Aedes aegypti Moe – Moesin/ezrin/radixin homolog 1

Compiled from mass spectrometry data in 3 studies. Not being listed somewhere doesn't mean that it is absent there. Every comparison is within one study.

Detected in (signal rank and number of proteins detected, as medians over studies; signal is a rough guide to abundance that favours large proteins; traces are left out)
* Aag-2 cells; rank 39 of 1400 (1 study)
* Aag-2 cells (Aedes aegypti with Chikungunya virus); rank 40 of 1300 (1 study)
* midgut; rank 170 of 2900 (1 study)
* embryo (Aedes aegypti with Wolbachia pipientis); rank 230 of 1000 (1 study)
* testis (Aedes aegypti with Wolbachia pipientis); rank 410 of 2400 (1 study)